Neurospora crassa NCU07494, Ribosome recycling factor domain-containing protein

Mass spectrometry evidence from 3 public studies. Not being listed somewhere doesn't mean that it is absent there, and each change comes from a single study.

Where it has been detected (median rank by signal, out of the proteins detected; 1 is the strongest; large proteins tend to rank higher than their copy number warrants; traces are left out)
• mycelium; #1400 of 3600 (1 study)
• cultured cells; #1300 of 3200 (2 studies, 1300 to 1400)
• conidia; #1500 of 3600 (1 study)